CG5021 – Uncharacterized Golgi apparatus membrane protein-like protein CG5021, Drosophila melanogaster

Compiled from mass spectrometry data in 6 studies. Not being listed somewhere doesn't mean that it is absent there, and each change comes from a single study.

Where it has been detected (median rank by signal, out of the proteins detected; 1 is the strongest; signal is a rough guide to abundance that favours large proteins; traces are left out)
• male accessory gland | rank 830 of 1600 (1 study)
• larva | rank 2100 of 5100 (2 studies, 1200 to 3100)
• prepupa | rank 2500 of 6900 (1 study)
• S2R+ cells | rank 2500 of 4200 (1 study)
• testis | rank 3400 of 5700 (1 study)

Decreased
• P. entomophila infection (6 h) vs uninfected — dissected guts of adult male Drosophila melanogaster — 1.5x (n=5)
• P. entomophila infection (16 h) vs uninfected — dissected guts of adult male Drosophila melanogaster — 1.7x (n=5)
• P. entomophila infection (16 h) vs uninfected — dissected guts of adult female Drosophila melanogaster — 2.2x (n=5)